SBNO1, Protein strawberry notch homolog 1, Gallus gallus [Q5F371]

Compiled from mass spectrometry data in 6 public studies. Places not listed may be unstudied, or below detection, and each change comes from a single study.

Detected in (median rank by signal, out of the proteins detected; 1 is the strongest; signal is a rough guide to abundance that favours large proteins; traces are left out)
- bursa of Fabricius (Gallus gallus with Reticuloendotheliosis virus) [rank 660 of 5600 (1 study)]
- DT40 cells [rank 1600 of 5100 (2 studies, 1200 to 2000)]
- midbrain [rank 2400 of 5800 (1 study)]
- brain [rank 3000 of 6300 (1 study)]

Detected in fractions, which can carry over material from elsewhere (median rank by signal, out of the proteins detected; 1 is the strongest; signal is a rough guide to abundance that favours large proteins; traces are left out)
- DT40 cells, chromatin [rank 1100 of 5700 (1 study)]

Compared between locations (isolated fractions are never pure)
- migrasomes (trypsin) vs cell body, in Gallus gallus embryo cells: 1.5-fold lower (n=2)